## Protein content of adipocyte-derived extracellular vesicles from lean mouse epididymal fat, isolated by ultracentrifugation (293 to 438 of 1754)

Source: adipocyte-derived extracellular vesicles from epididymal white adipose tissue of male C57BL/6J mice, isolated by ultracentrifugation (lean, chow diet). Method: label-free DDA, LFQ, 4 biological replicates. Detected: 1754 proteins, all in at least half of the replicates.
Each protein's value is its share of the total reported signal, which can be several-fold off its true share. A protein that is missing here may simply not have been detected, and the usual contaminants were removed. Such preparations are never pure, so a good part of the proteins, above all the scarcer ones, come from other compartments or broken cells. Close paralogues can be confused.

| rank | gene name | name | amount (ppm) | found in | annotated in |
| --- | --- | --- | --- | --- | --- |
| 293 | Cyp2f2 | Cytochrome P450 2F2 | 380 | 4/4 | endoplasmic reticulum and microsome membrane |
| 294 | Cr1l | Complement component receptor 1-like protein | 380 | 4/4 | membrane |
| 295 | Erap1 | Endoplasmic reticulum aminopeptidase 1 | 380 | 4/4 | endoplasmic reticulum |
| 296 | B2m | Beta-2-microglobulin | 380 | 4/4 | secreted |
| 297 | Atp6v0a1 | V-type proton ATPase 116 kDa subunit a 1 | 370 | 4/4 | cytoplasmic vesicle and clathrin-coated vesicle membrane |
| 298 | Rps11 | Small ribosomal subunit protein uS17 | 370 | 4/4 | cytoplasm and nucleus |
| 299 | Abhd5 | 1-acylglycerol-3-phosphate O-acyltransferase ABHD5 | 370 | 4/4 | cytoplasm and lipid droplet |
| 300 | Gpm6a | Neuronal membrane glycoprotein M6-a | 370 | 4/4 | cell membrane and cell projection |
| 301 | Ssr1 | Translocon-associated protein subunit alpha | 370 | 3/4 | endoplasmic reticulum |
| 302 | Cd34 | Hematopoietic progenitor cell antigen CD34 | 360 | 4/4 | membrane |
| 303 | Gng5 | Guanine nucleotide-binding protein G(I)/G(S)/G(O) subunit gamma-5 | 360 | 4/4 | cell membrane |
| 304 | Sparc | SPARC | 360 | 4/4 | secreted and extracellular space |
| 305 | Thy1 | Thy-1 membrane glycoprotein | 360 | 4/4 | cell membrane |
| 306 | Phb2 | Prohibitin-2 | 350 | 4/4 | mitochondrion and cytoplasm |
| 307 | Rps10 | Small ribosomal subunit protein eS10 | 350 | 4/4 | cytoplasm and nucleus |
| 308 | Mogat1 | 2-acylglycerol O-acyltransferase 1 | 350 | 4/4 | endoplasmic reticulum |
| 309 | Slc25a4 | ADP/ATP translocase 1 | 350 | 4/4 | mitochondrion and membrane |
| 310 | Nptn | Neuroplastin | 350 | 4/4 | cell membrane and postsynaptic density |
| 311 | Atp1a1 | Sodium/potassium-transporting ATPase subunit alpha-1 | 350 | 4/4 | cell membrane and basolateral cell membrane |
| 312 | Anxa7 | Annexin A7 | 350 | 4/4 |  |
| 313 | Rpl13a | Large ribosomal subunit protein uL13 | 350 | 4/4 | cytoplasm |
| 314 | Ncln | BOS complex subunit NCLN | 350 | 4/4 | endoplasmic reticulum |
| 315 | Ace | Angiotensin-converting enzyme | 350 | 4/4 | cell membrane and cytoplasm |
| 316 | Atp5f1c | ATP synthase F(1) complex subunit gamma, mitochondrial | 340 | 4/4 | mitochondrion |
| 317 | Tmx3 | Protein disulfide-isomerase TMX3 | 340 | 4/4 | endoplasmic reticulum |
| 318 | Cox5b | Cytochrome c oxidase subunit 5B, mitochondrial | 340 | 4/4 | mitochondrion |
| 319 | Hspa8 | Heat shock cognate 71 kDa protein | 340 | 4/4 | cytoplasm and melanosome |
| 320 | Rpl28 | Large ribosomal subunit protein eL28 | 330 | 4/4 | cytoplasm |
| 321 | Gpd2 | Glycerol-3-phosphate dehydrogenase, mitochondrial | 330 | 4/4 | mitochondrion |
| 322 | Tor1aip2 | Torsin-1A-interacting protein 2 | 330 | 4/4 | endoplasmic reticulum and nucleus |
| 323 | Acox1 | Peroxisomal acyl-coenzyme A oxidase 1 | 330 | 4/4 | peroxisome |
| 324 | Atp2b4 | Plasma membrane calcium-transporting ATPase 4 | 330 | 4/4 | membrane and cell projection |
| 325 | Pigk | GPI-anchor transamidase | 330 | 4/4 | endoplasmic reticulum |
| 326 | Uqcr10 | Cytochrome b-c1 complex subunit 9 | 330 | 3/4 | mitochondrion |
| 327 | Abhd15 | Protein ABHD15 | 320 | 4/4 | secreted |
| 328 | Stim1 | Stromal interaction molecule 1 | 320 | 4/4 | cell membrane and endoplasmic reticulum |
| 329 | Ndufv1 | NADH dehydrogenase [ubiquinone] flavoprotein 1, mitochondrial | 320 | 4/4 | mitochondrion |
| 330 | Rap1a | Ras-related protein Rap-1A | 320 | 4/4 | cell membrane and cell junction |
| 331 | Rpl32 | Large ribosomal subunit protein eL32 | 320 | 4/4 | cytoplasm |
| 332 | Ggt5 | Glutathione hydrolase 5 proenzyme | 320 | 4/4 | membrane |
| 333 | Itga6 | Integrin alpha-6 | 320 | 4/4 | cell membrane |
| 334 | Hspd1 | 60 kDa heat shock protein, mitochondrial | 310 | 4/4 | mitochondrion |
| 335 | Ndufb5 | NADH dehydrogenase [ubiquinone] 1 beta subcomplex subunit 5, mitochondrial | 310 | 4/4 | mitochondrion |
| 336 | Cpne1 | Copine-1 | 310 | 4/4 | nucleus and cytoplasm |
| 337 | Tmbim6 | Bax inhibitor 1 | 300 | 4/4 | endoplasmic reticulum |
| 338 | Aldh3a2 | Aldehyde dehydrogenase family 3 member A2 | 300 | 4/4 | membrane and microsome membrane |
| 339 | Dgat1 | Diacylglycerol O-acyltransferase 1 | 300 | 4/4 | endoplasmic reticulum |
| 340 | Fmo2 | Dimethylaniline monooxygenase [N-oxide-forming] 2 | 300 | 4/4 | microsome membrane and endoplasmic reticulum |
| 341 | Rpl26 | Large ribosomal subunit protein uL24 | 300 | 4/4 | cytoplasm |
| 342 | Cox7a2 | Cytochrome c oxidase subunit 7A2, mitochondrial | 300 | 4/4 | mitochondrion |
| 343 | Dnajc5 | DnaJ homolog subfamily C member 5 | 300 | 4/4 | cytoplasm and cytosol |
| 344 | Dag1 | Dystroglycan 1 | 290 | 4/4 | secreted and extracellular space |
| 345 | Ndufs5 | NADH dehydrogenase [ubiquinone] iron-sulfur protein 5 | 290 | 4/4 | mitochondrion |
| 346 | Esyt1 | Extended synaptotagmin-1 | 290 | 4/4 | endoplasmic reticulum and cell membrane |
| 347 | Ndufb4 | NADH dehydrogenase [ubiquinone] 1 beta subcomplex subunit 4 | 290 | 4/4 | mitochondrion |
| 348 | Ywhae | 14-3-3 protein epsilon | 290 | 4/4 | nucleus and cytoplasm |
| 349 | Ndufs2 | NADH dehydrogenase [ubiquinone] iron-sulfur protein 2, mitochondrial | 290 | 4/4 | mitochondrion |
| 350 | Hsp90ab1 | Heat shock protein HSP 90-beta | 290 | 4/4 | cytoplasm and melanosome |
| 351 | Aldoa | Fructose-bisphosphate aldolase A | 290 | 4/4 | cytoplasm and myofibril |
| 352 | Mdh2 | Malate dehydrogenase, mitochondrial | 290 | 4/4 | mitochondrion |
| 353 | Dpm1 | Dolichol-phosphate mannosyltransferase subunit 1 | 280 | 4/4 | endoplasmic reticulum |
| 354 | Gapdh | Glyceraldehyde-3-phosphate dehydrogenase | 280 | 4/4 | cytoplasm and cytosol |
| 355 | Glb1l2 | Beta-galactosidase-1-like protein 2 | 280 | 4/4 | secreted |
| 356 | Mboat7 | Membrane-bound acylglycerophosphatidylinositol O-acyltransferase MBOAT7 | 280 | 3/4 | endoplasmic reticulum |
| 357 | Stt3a | Dolichyl-diphosphooligosaccharide--protein glycosyltransferase subunit STT3A | 280 | 4/4 | endoplasmic reticulum |
| 358 | Abcg2 | Broad substrate specificity ATP-binding cassette transporter ABCG2 | 280 | 4/4 | cell membrane and apical cell membrane |
| 359 | Flot2 | Flotillin-2 | 270 | 4/4 | cell membrane and membrane |
| 360 | Ehd1 | EH domain-containing protein 1 | 270 | 4/4 | recycling endosome membrane and early endosome membrane |
| 361 | Erp29 | Endoplasmic reticulum resident protein 29 | 270 | 4/4 | endoplasmic reticulum and melanosome |
| 362 | Thbd | Thrombomodulin | 270 | 4/4 | membrane |
| 363 | Sfxn1 | Sideroflexin-1 | 260 | 4/4 | mitochondrion |
| 364 | Abhd12 | Lysophosphatidylserine lipase ABHD12 | 260 | 4/4 | endoplasmic reticulum and mitochondrion |
| 365 | Glud1 | Glutamate dehydrogenase 1, mitochondrial | 260 | 4/4 | mitochondrion and endoplasmic reticulum |
| 366 | Gpat3 | Glycerol-3-phosphate acyltransferase 3 | 260 | 4/4 | endoplasmic reticulum |
| 367 | Ptgfrn | Prostaglandin F2 receptor negative regulator | 260 | 4/4 | endoplasmic reticulum and Golgi |
| 368 | Rpl11 | Large ribosomal subunit protein uL5 | 260 | 4/4 | nucleus and nucleolus |
| 369 | Psma5 | Proteasome subunit alpha type-5 | 260 | 4/4 | cytoplasm and nucleus |
| 370 | Mtco2 | Cytochrome c oxidase subunit 2 | 260 | 4/4 | mitochondrion |
| 371 | Naalad2 | N-acetylated-alpha-linked acidic dipeptidase 2 | 260 | 4/4 | cell membrane |
| 372 | Rras | Ras-related protein R-Ras | 260 | 4/4 | cell membrane |
| 373 | Cyp20a1 | Cytochrome P450 20A1 | 260 | 4/4 | membrane |
| 374 | Cnpy2 | Protein canopy homolog 2 | 250 | 4/4 | endoplasmic reticulum |
| 375 | Tfrc | Transferrin receptor protein 1 | 250 | 4/4 | cell membrane and melanosome |
| 376 | Parp4 | Protein mono-ADP-ribosyltransferase PARP4 | 250 | 4/4 | cytoplasm and nucleus |
| 377 | Csnk2a1 | Casein kinase II subunit alpha | 250 | 4/4 | nucleus |
| 378 | Scarb2 | Lysosome membrane protein 2 | 250 | 4/4 | lysosome |
| 379 | Dnajb11 | DnaJ homolog subfamily B member 11 | 250 | 4/4 | endoplasmic reticulum |
| 380 | Preb | Guanine nucleotide-exchange factor SEC12 | 250 | 4/4 | endoplasmic reticulum and nucleus |
| 381 | Fgb | Fibrinogen beta chain | 240 | 4/4 | secreted |
| 382 | Tmem33 | Transmembrane protein 33 | 240 | 4/4 | endoplasmic reticulum and melanosome |
| 383 | Rhoa/Rhoc | Transforming protein RhoA | 240 | 4/4 | cell membrane and cytoplasm |
| 384 | Ak2 | Adenylate kinase 2, mitochondrial | 240 | 4/4 | mitochondrion |
| 385 | Txndc12 | Thioredoxin domain-containing protein 12 | 240 | 4/4 | endoplasmic reticulum |
| 386 | Vdac1 | Non-selective voltage-gated ion channel VDAC1 | 240 | 4/4 | mitochondrion and cell membrane |
| 387 | Abhd16a | Phosphatidylserine lipase ABHD16A | 240 | 4/4 | membrane |
| 388 | Pigt | GPI-anchor transamidase component PIGT | 240 | 4/4 | endoplasmic reticulum |
| 389 | Arf1/Arf3/Arf2 | ADP-ribosylation factor 1 | 240 | 4/4 | Golgi and synapse |
| 390 | Lamp2 | Lysosome-associated membrane glycoprotein 2 | 240 | 4/4 | lysosome and endosome membrane |
| 391 | Cpne3 | Copine-3 | 240 | 4/4 | nucleus and cytoplasm |
| 392 | C3 | Complement C3 | 240 | 4/4 | secreted and cell surface |
| 393 | Tmed3 | Transmembrane emp24 domain-containing protein 3 | 230 | 4/4 | endoplasmic reticulum and Golgi |
| 394 | Aco2 | Aconitate hydratase, mitochondrial | 230 | 4/4 | mitochondrion |
| 395 | Tex264 | Testis-expressed protein 264 homolog | 230 | 4/4 | endoplasmic reticulum and cytoplasmic vesicle |
| 396 | Cers2 | Ceramide synthase 2 | 230 | 3/4 | endoplasmic reticulum |
| 397 | Ywhaz | 14-3-3 protein zeta/delta | 230 | 4/4 | cytoplasm and melanosome |
| 398 | Cyp2d22 | Cytochrome P450 | 230 | 4/4 |  |
| 399 | Cs | Citrate synthase, mitochondrial | 230 | 4/4 | mitochondrion |
| 400 | Selenot | Thioredoxin reductase-like selenoprotein T | 220 | 4/4 | endoplasmic reticulum |
| 401 | Etfdh | Electron transfer flavoprotein-ubiquinone oxidoreductase, mitochondrial | 220 | 4/4 | mitochondrion |
| 402 | Ergic3 | Endoplasmic reticulum-Golgi intermediate compartment protein 3 | 220 | 4/4 | endoplasmic reticulum and Golgi |
| 403 | Ctsd | Cathepsin D | 220 | 4/4 | lysosome and melanosome |
| 404 | Prdx1 | Peroxiredoxin-1 | 220 | 4/4 | cytoplasm |
| 405 | Dpysl2 | Dihydropyrimidinase-related protein 2 | 220 | 4/4 | cytoplasm and cytosol |
| 406 | Atp5pf | ATP synthase peripheral stalk subunit F6, mitochondrial | 220 | 4/4 | mitochondrion |
| 407 | Napa | Alpha-soluble NSF attachment protein | 220 | 4/4 | cell membrane |
| 408 | Gpd1 | Glycerol-3-phosphate dehydrogenase [NAD(+)], cytoplasmic | 220 | 4/4 | cytoplasm |
| 409 | Ckap4 | Cytoskeleton-associated protein 4 | 220 | 4/4 | endoplasmic reticulum and cell membrane |
| 410 | Immt | MICOS complex subunit Mic60 | 220 | 4/4 | mitochondrion |
| 411 | Retsat | All-trans-retinol 13,14-reductase | 210 | 4/4 | endoplasmic reticulum |
| 412 | Cpne2 | Copine-2 | 210 | 4/4 | cytoplasm and nucleus |
| 413 | Rps14 | Small ribosomal subunit protein uS11 | 210 | 4/4 | cytoplasm and nucleus |
| 414 | S100a13 | Protein S100-A13 | 210 | 4/4 | cytoplasm and secreted |
| 415 | Uqcrq | Cytochrome b-c1 complex subunit 8 | 210 | 4/4 | mitochondrion |
| 416 | Ebp | 3-beta-hydroxysteroid-Delta(8),Delta(7)-isomerase | 210 | 4/4 | endoplasmic reticulum and nucleus |
| 417 | Slc25a3 | Solute carrier family 25 member 3 | 210 | 4/4 | mitochondrion |
| 418 | H1-2 | Histone H1.2 | 210 | 4/4 | nucleus and chromosome |
| 419 | Etfa | Electron transfer flavoprotein subunit alpha, mitochondrial | 210 | 4/4 | mitochondrion |
| 420 | Surf4 | Surfeit locus protein 4 | 210 | 4/4 | endoplasmic reticulum and Golgi |
| 421 | Itga5 | Integrin alpha-5 | 210 | 4/4 | cell membrane and cell junction |
| 422 | Golim4 | Golgi integral membrane protein 4 | 210 | 4/4 | Golgi and endosome membrane |
| 423 | Rpl30 | Large ribosomal subunit protein eL30 | 210 | 4/4 | cytoplasm |
| 424 | Hsd17b11 | Estradiol 17-beta-dehydrogenase 11 | 200 | 4/4 | endoplasmic reticulum and lipid droplet |
| 425 | Flot1 | Flotillin-1 | 200 | 4/4 | cell membrane and endosome |
| 426 | Atp5mk | ATP synthase F(0) complex subunit k, mitochondrial | 200 | 3/4 | mitochondrion |
| 427 | Art3 | Ecto-ADP-ribosyltransferase 3 | 200 | 4/4 | cell membrane |
| 428 | Spcs3 | Signal peptidase complex subunit 3 | 200 | 4/4 |  |
| 429 | Sdha | Succinate dehydrogenase [ubiquinone] flavoprotein subunit, mitochondrial | 200 | 4/4 | mitochondrion |
| 430 | Ndufs6 | NADH dehydrogenase [ubiquinone] iron-sulfur protein 6, mitochondrial | 200 | 4/4 | mitochondrion |
| 431 | Ptges | Prostaglandin E synthase | 200 | 4/4 | membrane and cytoplasm |
| 432 | Svs2 |  | 200 | 3/4 |  |
| 433 | Atp1b3 | Sodium/potassium-transporting ATPase subunit beta-3 | 200 | 4/4 | apical cell membrane and basolateral cell membrane |
| 434 | Lama5 | Laminin subunit alpha-5 | 200 | 4/4 | secreted and extracellular space |
| 435 | Lmf1 | Lipase maturation factor 1 | 200 | 4/4 | endoplasmic reticulum |
| 436 | Rpsa | Small ribosomal subunit protein uS2 | 200 | 4/4 | cell membrane and cytoplasm |
| 437 | Scp2 | Sterol carrier protein 2 | 200 | 4/4 | cytoplasm and peroxisome |
| 438 | Tpm1 | Tropomyosin alpha-1 chain | 200 | 4/4 | cytoplasm and cytoskeleton |